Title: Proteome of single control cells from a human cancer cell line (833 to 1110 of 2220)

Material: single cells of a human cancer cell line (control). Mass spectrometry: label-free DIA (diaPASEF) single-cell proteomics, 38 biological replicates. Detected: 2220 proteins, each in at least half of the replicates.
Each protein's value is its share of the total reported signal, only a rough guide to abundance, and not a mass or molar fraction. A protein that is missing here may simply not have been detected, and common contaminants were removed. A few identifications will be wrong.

Gene name	Accession	Protein	Share (%)	Found in
RPS6KA1	Q15418	Ribosomal protein S6 kinase alpha-1	0.019	37/38
MT-CO2	P00403	Cytochrome c oxidase subunit 2	0.019	37/38
ROCK2	O75116	Rho-associated protein kinase 2	0.019	38/38
LAP3	P28838	Cytosol aminopeptidase	0.019	38/38
RAB10	P61026	Ras-related protein Rab-10	0.019	37/38
DHX16	O60231	Pre-mRNA-splicing factor ATP-dependent RNA helicase DHX16	0.019	33/38
RBM3	P98179	RNA-binding protein 3	0.019	37/38
SEC61A2	Q9H9S3	Protein transport protein Sec61 subunit alpha isoform 2	0.019	37/38
ANXA7	P20073	Annexin A7	0.019	37/38
ABI1	Q8IZP0	Abl interactor 1	0.019	38/38
CBR1	P16152	Carbonyl reductase [NADPH] 1	0.019	38/38
H2AC21	Q8IUE6	Histone H2A type 2-B	0.019	38/38
ETFB	P38117	Electron transfer flavoprotein subunit beta	0.019	38/38
PSMA3	P25788	Proteasome subunit alpha type-3	0.019	38/38
AP2B1	P63010	AP-2 complex subunit beta	0.019	35/38
ANXA13	P27216	Annexin A13	0.019	32/38
PES1	O00541	Pescadillo homolog	0.019	38/38
MPP1	Q00013	55 kDa erythrocyte membrane protein	0.019	38/38
LYPLA1	O75608	Acyl-protein thioesterase 1	0.019	38/38
IPO4	Q8TEX9	Importin-4	0.019	38/38
PAPSS1	O43252	Bifunctional 3'-phosphoadenosine 5'-phosphosulfate synthase 1	0.019	38/38
ECHS1	P30084	Enoyl-CoA hydratase, mitochondrial	0.019	37/38
RBM14	Q96PK6	RNA-binding protein 14	0.019	38/38
SRSF11	Q05519	Serine/arginine-rich splicing factor 11	0.019	38/38
DNAJB6	O75190	DnaJ homolog subfamily B member 6	0.019	38/38
SERPINE1	P05121	Plasminogen activator inhibitor 1	0.019	31/38
SF3A1	Q15459	Splicing factor 3A subunit 1	0.019	38/38
LARP1	Q6PKG0	La-related protein 1	0.019	38/38
FAM50A	Q14320	Protein FAM50A	0.019	37/38
SRM	P19623	Spermidine synthase	0.019	38/38
GPI	P06744	Glucose-6-phosphate isomerase	0.019	38/38
TFRC	P02786	Transferrin receptor protein 1	0.019	38/38
LTA4H	P09960	Leukotriene A-4 hydrolase	0.019	38/38
ECHDC1	Q9NTX5	Ethylmalonyl-CoA decarboxylase	0.019	38/38
CDC42	P60953	Cell division control protein 42 homolog	0.019	38/38
HSPA14	Q0VDF9	Heat shock 70 kDa protein 14	0.019	38/38
MYH14	Q7Z406	Myosin-14	0.019	20/38
PSMA6	P60900	Proteasome subunit alpha type-6	0.019	38/38
RPIA	P49247	Ribose-5-phosphate isomerase	0.019	38/38
MATR3	P43243	Matrin-3	0.018	38/38
ATAD3A	Q9NVI7	ATPase family AAA domain-containing protein 3A	0.018	38/38
MSH6	P52701	DNA mismatch repair protein Msh6	0.018	38/38
UMPS	P11172	Uridine 5'-monophosphate synthase	0.018	38/38
FH	P07954	Fumarate hydratase, mitochondrial	0.018	38/38
DECR1	Q16698	2,4-dienoyl-CoA reductase [(3E)-enoyl-CoA-producing], mitochondrial	0.018	38/38
TOP2B	Q02880	DNA topoisomerase 2-beta	0.018	38/38
ARGLU1	Q9NWB6	Arginine and glutamate-rich protein 1	0.018	33/38
PTPN11	Q06124	Tyrosine-protein phosphatase non-receptor type 11	0.018	36/38
CHMP2A	O43633	Charged multivesicular body protein 2a	0.018	32/38
PSMB5	P28074	Proteasome subunit beta type-5	0.018	38/38
ENSA	O43768	Alpha-endosulfine	0.018	38/38
CDK11B/CDK11A	P21127	Cyclin-dependent kinase 11B	0.018	35/38
UCHL5	Q9Y5K5	Ubiquitin carboxyl-terminal hydrolase isozyme L5	0.018	38/38
DDX47	Q9H0S4	Probable ATP-dependent RNA helicase DDX47	0.018	38/38
S100A10	P60903	Protein S100-A10	0.018	33/38
CD2AP	Q9Y5K6	CD2-associated protein	0.018	37/38
PSIP1	O75475	PC4 and SFRS1-interacting protein	0.018	38/38
POLR2E	P19388	DNA-directed RNA polymerases I, II, and III subunit RPABC1	0.018	36/38
SNX5	Q9Y5X3	Sorting nexin-5	0.018	36/38
ELP1	O95163	Elongator complex protein 1	0.018	37/38
PSMD4	P55036	26S proteasome non-ATPase regulatory subunit 4	0.018	38/38
ELAC2	Q9BQ52	Zinc phosphodiesterase ELAC protein 2	0.018	38/38
TUBB6	Q9BUF5	Tubulin beta-6 chain	0.018	38/38
ARF5	P84085	ADP-ribosylation factor 5	0.018	38/38
CAPN2	P17655	Calpain-2 catalytic subunit	0.018	37/38
AP1B1	Q10567	AP-1 complex subunit beta-1	0.018	38/38
CBX5	P45973	Chromobox protein homolog 5	0.018	34/38
BIN1	O00499	Myc box-dependent-interacting protein 1	0.018	34/38
CSE1L	P55060	Exportin-2	0.018	38/38
ACADM	P11310	Medium-chain specific acyl-CoA dehydrogenase, mitochondrial	0.018	37/38
HPRT1	P00492	Hypoxanthine-guanine phosphoribosyltransferase	0.018	38/38
TPT1	P13693	Translationally-controlled tumor protein	0.018	38/38
GTPBP1	O00178	GTP-binding protein 1	0.018	38/38
TXNL1	O43396	Thioredoxin-like protein 1	0.018	38/38
LSM3	P62310	U6 snRNA-associated Sm-like protein LSm3	0.018	34/38
JPT1	Q9UK76	Jupiter microtubule associated homolog 1	0.018	37/38
PCYT1A	P49585	Choline-phosphate cytidylyltransferase A	0.018	36/38
AIMP1	Q12904	Aminoacyl tRNA synthase complex-interacting multifunctional protein 1	0.018	38/38
MYO1C	O00159	Unconventional myosin-Ic	0.018	38/38
KIF2A	O00139	Kinesin-like protein KIF2A	0.018	38/38
ACAT1	P24752	Acetyl-CoA acetyltransferase, mitochondrial	0.018	38/38
CHMP3	Q9Y3E7	Charged multivesicular body protein 3	0.017	33/38
MTA2	O94776	Metastasis-associated protein MTA2	0.017	38/38
SRRM2	Q9UQ35	Serine/arginine repetitive matrix protein 2	0.017	38/38
PPP2R2A	P63151	Serine/threonine-protein phosphatase 2A 55 kDa regulatory subunit B alpha isoform	0.017	36/38
PSMD7	P51665	26S proteasome non-ATPase regulatory subunit 7	0.017	36/38
ANXA11	P50995	Annexin A11	0.017	36/38
MYBBP1A	Q9BQG0	Myb-binding protein 1A	0.017	38/38
UFM1	P61960	Ubiquitin-fold modifier 1	0.017	38/38
EML4	Q9HC35	Echinoderm microtubule-associated protein-like 4	0.017	37/38
UBE2K	P61086	Ubiquitin-conjugating enzyme E2 K	0.017	38/38
SMARCA5	O60264	SWI/SNF-related matrix-associated actin-dependent regulator of chromatin subfamily A member 5	0.017	38/38
PLS1	Q14651	Plastin-1	0.017	37/38
USP10	Q14694	Ubiquitin carboxyl-terminal hydrolase 10	0.017	38/38
CPNE1	Q99829	Copine-1	0.017	38/38
UFC1	Q9Y3C8	Ubiquitin-fold modifier-conjugating enzyme 1	0.017	38/38
SLIRP	Q9GZT3	SRA stem-loop-interacting RNA-binding protein, mitochondrial	0.017	36/38
ATP6V1B2	P21281	V-type proton ATPase subunit B, brain isoform	0.017	38/38
CRKL	P46109	Crk-like protein	0.017	35/38
RALY	Q9UKM9	RNA-binding protein Raly	0.017	38/38
LPP	Q93052	Lipoma-preferred partner	0.017	35/38
CAPN1	P07384	Calpain-1 catalytic subunit	0.017	38/38
ARL8B	Q9NVJ2	ADP-ribosylation factor-like protein 8B	0.017	23/38
LMNB2	Q03252	Lamin-B2	0.017	38/38
NCKAP1	Q9Y2A7	Nck-associated protein 1	0.017	37/38
POLE3	Q9NRF9	DNA polymerase epsilon subunit 3	0.017	31/38
UBE2I	P63279	SUMO-conjugating enzyme UBC9	0.017	37/38
RPS17	P08708	Small ribosomal subunit protein eS17	0.017	38/38
CACYBP	Q9HB71	Calcyclin-binding protein	0.017	38/38
COX5A	P20674	Cytochrome c oxidase subunit 5A, mitochondrial	0.017	36/38
HADH	Q16836	Hydroxyacyl-coenzyme A dehydrogenase, mitochondrial	0.017	35/38
COX6C	P09669	Cytochrome c oxidase subunit 6C	0.017	36/38
SUMO2	P61956	Small ubiquitin-related modifier 2	0.017	29/38
HELLS	Q9NRZ9	Lymphoid-specific helicase	0.017	35/38
HK1	P19367	Hexokinase-1	0.017	38/38
ADAR	P55265	Double-stranded RNA-specific adenosine deaminase	0.017	37/38
GTF2I	P78347	General transcription factor II-I	0.017	38/38
LMAN2	Q12907	Vesicular integral-membrane protein VIP36	0.017	34/38
TMX1	Q9H3N1	Thioredoxin-related transmembrane protein 1	0.016	36/38
LMNB1	P20700	Lamin-B1	0.016	38/38
TMED9	Q9BVK6	Transmembrane emp24 domain-containing protein 9	0.016	38/38
NEK7	Q8TDX7	Serine/threonine-protein kinase Nek7	0.016	32/38
GAPVD1	Q14C86	GTPase-activating protein and VPS9 domain-containing protein 1	0.016	37/38
STAU1	O95793	Double-stranded RNA-binding protein Staufen homolog 1	0.016	38/38
GGCT	O75223	Gamma-glutamylcyclotransferase	0.016	38/38
PDCD4	Q53EL6	Programmed cell death protein 4	0.016	32/38
VPS25	Q9BRG1	Vacuolar protein-sorting-associated protein 25	0.016	34/38
ZC3H15	Q8WU90	Zinc finger CCCH domain-containing protein 15	0.016	38/38
OAT	P04181	Ornithine aminotransferase, mitochondrial	0.016	37/38
RFC3	P40938	Replication factor C subunit 3	0.016	38/38
PDLIM7	Q9NR12	PDZ and LIM domain protein 7	0.016	33/38
DBI	P07108	Acyl-CoA-binding protein	0.016	37/38
ERP29	P30040	Endoplasmic reticulum resident protein 29	0.016	36/38
TXNDC17	Q9BRA2	Thioredoxin domain-containing protein 17	0.016	38/38
CTPS1	P17812	CTP synthase 1	0.016	38/38
SPTBN1	Q01082	Spectrin beta chain, non-erythrocytic 1	0.016	38/38
NCBP1	Q09161	Nuclear cap-binding protein subunit 1	0.016	38/38
CLUH	O75153	Clustered mitochondria protein homolog	0.016	38/38
STK24	Q9Y6E0	Serine/threonine-protein kinase 24	0.016	36/38
NTPCR	Q9BSD7	Cancer-related nucleoside-triphosphatase	0.016	37/38
UQCRC1	P31930	Cytochrome b-c1 complex subunit 1, mitochondrial	0.016	37/38
CUL4A	Q13619	Cullin-4A	0.016	37/38
RPRD1A	Q96P16	Regulation of nuclear pre-mRNA domain-containing protein 1A	0.016	35/38
CHD4	Q14839	Chromodomain-helicase-DNA-binding protein 4	0.016	38/38
ARPP19	P56211	cAMP-regulated phosphoprotein 19	0.016	34/38
TJP2	Q9UDY2	Tight junction protein 2	0.016	37/38
TTLL12	Q14166	Tubulin--tyrosine ligase-like protein 12	0.016	38/38
UNC45A	Q9H3U1	Protein unc-45 homolog A	0.016	38/38
PPIF	P30405	Peptidyl-prolyl cis-trans isomerase F, mitochondrial	0.016	29/38
EMG1	Q92979	Ribosomal RNA small subunit methyltransferase NEP1	0.016	38/38
ALDH2	P05091	Aldehyde dehydrogenase, mitochondrial	0.016	38/38
SRPK2	P78362	SRSF protein kinase 2	0.016	34/38
SLC3A2	P08195	Amino acid transporter heavy chain SLC3A2	0.016	37/38
CAPZA2	P47755	F-actin-capping protein subunit alpha-2	0.016	38/38
LSM14A	Q8ND56	Protein LSM14 homolog A	0.016	38/38
UQCRFS1	P47985	Cytochrome b-c1 complex subunit Rieske, mitochondrial	0.016	36/38
HCFC1	P51610	Host cell factor 1	0.016	37/38
PMPCA	Q10713	Mitochondrial-processing peptidase subunit alpha	0.016	35/38
DHFR	P00374	Dihydrofolate reductase	0.016	37/38
BLMH	Q13867	Bleomycin hydrolase	0.016	37/38
TARDBP	Q13148	TAR DNA-binding protein 43	0.016	38/38
TXLNG	Q9NUQ3	Gamma-taxilin	0.016	38/38
POR	P16435	NADPH--cytochrome P450 reductase	0.016	37/38
CAPNS1	P04632	Calpain small subunit 1	0.016	38/38
PAK4	O96013	Serine/threonine-protein kinase PAK 4	0.015	34/38
NOB1	Q9ULX3	RNA-binding protein NOB1	0.015	35/38
TSFM	P43897	Elongation factor Ts, mitochondrial	0.015	37/38
ACSL4	O60488	Long-chain-fatty-acid--CoA ligase 4	0.015	38/38
PRMT5	O14744	Protein arginine N-methyltransferase 5	0.015	38/38
C11orf98	E9PRG8	Uncharacterized protein C11orf98	0.015	37/38
PMM2	O15305	Phosphomannomutase 2	0.015	38/38
UBAP2L	Q14157	Ubiquitin-associated protein 2-like	0.015	38/38
CTBP1	Q13363	C-terminal-binding protein 1	0.015	36/38
EFL1	Q7Z2Z2	Elongation factor-like GTPase 1	0.015	36/38
RBM4B	Q9BQ04	RNA-binding protein 4B	0.015	36/38
CAPG	P40121	Macrophage-capping protein	0.015	38/38
CSTB	P04080	Cystatin-B	0.015	37/38
GNAS	P63092	Guanine nucleotide-binding protein G(s) subunit alpha isoforms short	0.015	38/38
CYB5R3	P00387	NADH-cytochrome b5 reductase 3	0.015	37/38
LRRC40	Q9H9A6	Leucine-rich repeat-containing protein 40	0.015	36/38
GAR1	Q9NY12	H/ACA ribonucleoprotein complex subunit 1	0.015	34/38
ATP2A2	P16615	Sarcoplasmic/endoplasmic reticulum calcium ATPase 2	0.015	38/38
MTDH	Q86UE4	Protein LYRIC	0.015	38/38
BCLAF1	Q9NYF8	Bcl-2-associated transcription factor 1	0.015	38/38
SLC25A1	P53007	Tricarboxylate transport protein, mitochondrial	0.015	37/38
PPM1G	O15355	Protein phosphatase 1G	0.015	37/38
STOML2	Q9UJZ1	Stomatin-like protein 2, mitochondrial	0.015	38/38
STK26	Q9P289	Serine/threonine-protein kinase 26	0.015	38/38
GNPDA1	P46926	Glucosamine-6-phosphate deaminase 1	0.015	33/38
TRIP10	Q15642	Cdc42-interacting protein 4	0.015	37/38
DLD	P09622	Dihydrolipoyl dehydrogenase, mitochondrial	0.015	37/38
TWF2	Q6IBS0	Twinfilin-2	0.015	35/38
CRIP1	P50238	Cysteine-rich protein 1	0.015	23/38
TSR1	Q2NL82	Pre-rRNA-processing protein TSR1 homolog	0.015	38/38
PSMA2	P25787	Proteasome subunit alpha type-2	0.015	38/38
IST1	P53990	IST1 homolog	0.015	36/38
CSNK2A2	P19784	Casein kinase II subunit alpha'	0.015	38/38
DTD1	Q8TEA8	D-aminoacyl-tRNA deacylase 1	0.015	38/38
UCK2	Q9BZX2	Uridine-cytidine kinase 2	0.015	38/38
SEC23B	Q15437	Protein transport protein Sec23B	0.015	38/38
PRPF31	Q8WWY3	U4/U6 small nuclear ribonucleoprotein Prp31	0.015	38/38
TRAPPC3	O43617	Trafficking protein particle complex subunit 3	0.015	35/38
YTHDF2	Q9Y5A9	YTH domain-containing family protein 2	0.015	38/38
ME1	P48163	NADP-dependent malic enzyme	0.015	32/38
NOP2	P46087	28S rRNA (cytosine(4447)-C(5))-methyltransferase	0.015	38/38
NASP	P49321	Nuclear autoantigenic sperm protein	0.015	33/38
ELOC	Q15369	Elongin-C	0.014	37/38
APEH	P13798	Acylamino-acid-releasing enzyme	0.014	30/38
PPIL4	Q8WUA2	Peptidyl-prolyl cis-trans isomerase-like 4	0.014	36/38
SORBS3	O60504	Vinexin	0.014	31/38
UBE3A	Q05086	Ubiquitin-protein ligase E3A	0.014	21/38
KIF2C	Q99661	Kinesin-like protein KIF2C	0.014	35/38
ILK	Q13418	Scaffold protein ILK	0.014	38/38
PSMD8	P48556	26S proteasome non-ATPase regulatory subunit 8	0.014	38/38
SMTN	P53814	Smoothelin	0.014	37/38
DIAPH1	O60610	Protein diaphanous homolog 1	0.014	37/38
UBQLN1	Q9UMX0	Ubiquilin-1	0.014	38/38
PKLR	P30613	Pyruvate kinase PKLR	0.014	34/38
CBFB	Q13951	Core-binding factor subunit beta	0.014	29/38
PCMT1	P22061	Protein-L-isoaspartate(D-aspartate) O-methyltransferase	0.014	33/38
SF3B4	Q15427	Splicing factor 3B subunit 4	0.014	38/38
FHL2	Q14192	Four and a half LIM domains protein 2	0.014	33/38
DRG2	P55039	Developmentally-regulated GTP-binding protein 2	0.014	37/38
SEC23IP	Q9Y6Y8	SEC23-interacting protein	0.014	27/38
PTK2	Q05397	Focal adhesion kinase 1	0.014	36/38
IDE	P14735	Insulin-degrading enzyme	0.014	32/38
ANXA4	P09525	Annexin A4	0.014	38/38
RPS6KA4	O75676	Ribosomal protein S6 kinase alpha-4	0.014	34/38
PKN2	Q16513	Serine/threonine-protein kinase N2	0.014	35/38
TNKS1BP1	Q9C0C2	182 kDa tankyrase-1-binding protein	0.014	35/38
RPA1	P27694	Replication protein A 70 kDa DNA-binding subunit	0.014	37/38
LARP4B	Q92615	La-related protein 4B	0.014	38/38
SMC4	Q9NTJ3	Structural maintenance of chromosomes protein 4	0.014	37/38
RAB18	Q9NP72	Ras-related protein Rab-18	0.014	37/38
RANBP3	Q9H6Z4	Ran-binding protein 3	0.014	34/38
ADSS2	P30520	Adenylosuccinate synthetase isozyme 2	0.014	30/38
SART3	Q15020	Spliceosome associated factor 3, U4/U6 recycling protein	0.014	38/38
CYRIB	Q9NUQ9	CYFIP-related Rac1 interactor B	0.014	36/38
BCL10	O95999	B-cell lymphoma/leukemia 10	0.014	36/38
ERP44	Q9BS26	Endoplasmic reticulum resident protein 44	0.014	35/38
RBM25	P49756	RNA-binding protein 25	0.014	37/38
SBNO1	A3KN83	Protein strawberry notch homolog 1	0.014	38/38
NAP1L1	P55209	Nucleosome assembly protein 1-like 1	0.014	38/38
SF3A2	Q15428	Splicing factor 3A subunit 2	0.014	37/38
TCERG1	O14776	Transcription elongation regulator 1	0.014	36/38
CSRP1	P21291	Cysteine and glycine-rich protein 1	0.014	38/38
METAP1	P53582	Methionine aminopeptidase 1	0.014	38/38
H1-10	Q92522	Histone H1.10	0.014	38/38
SUMO1	P63165	Small ubiquitin-related modifier 1	0.014	35/38
RNPS1	Q15287	RNA-binding protein with serine-rich domain 1	0.014	36/38
CC2D1A	Q6P1N0	Coiled-coil and C2 domain-containing protein 1A	0.014	34/38
ABR	Q12979	Active breakpoint cluster region-related protein	0.014	38/38
RAF1	P04049	RAF proto-oncogene serine/threonine-protein kinase	0.014	33/38
LARP4	Q71RC2	La-related protein 4	0.014	28/38
SMAD3	P84022	Mothers against decapentaplegic homolog 3	0.014	36/38
S100A4	P26447	Protein S100-A4	0.014	31/38
CSNK1A1	P48729	Casein kinase I isoform alpha	0.014	38/38
EHD2	Q9NZN4	EH domain-containing protein 2	0.014	30/38
NEMF	O60524	Ribosome quality control complex subunit NEMF	0.014	38/38
SYNGR2	O43760	Synaptogyrin-2	0.014	25/38
MOV10	Q9HCE1	Helicase MOV-10	0.014	34/38
VDAC3	Q9Y277	Non-selective voltage-gated ion channel VDAC3	0.014	38/38
PPP1CC	P36873	Serine/threonine-protein phosphatase PP1-gamma catalytic subunit	0.014	36/38
RSL1D1	O76021	Ribosomal L1 domain-containing protein 1	0.013	38/38
GEMIN5	Q8TEQ6	Gem-associated protein 5	0.013	37/38
IMMT	Q16891	MICOS complex subunit MIC60	0.013	38/38
RRM2	P31350	Ribonucleoside-diphosphate reductase subunit M2	0.013	33/38
FKBP11	Q9NYL4	Peptidyl-prolyl cis-trans isomerase FKBP11	0.013	33/38
PRPF38B	Q5VTL8	Pre-mRNA-splicing factor 38B	0.013	35/38
PSMD1	Q99460	26S proteasome non-ATPase regulatory subunit 1	0.013	38/38
ETFA	P13804	Electron transfer flavoprotein subunit alpha, mitochondrial	0.013	38/38
GET3	O43681	ATPase GET3	0.013	38/38
ALDH9A1	P49189	4-trimethylaminobutyraldehyde dehydrogenase	0.013	38/38
U2SURP	O15042	U2 snRNP-associated SURP motif-containing protein	0.013	36/38
GSR	P00390	Glutathione reductase, mitochondrial	0.013	33/38
KPNB1	Q14974	Importin subunit beta-1	0.013	38/38
PAIP1	Q9H074	Polyadenylate-binding protein-interacting protein 1	0.013	34/38
TNPO1	Q92973	Transportin-1	0.013	38/38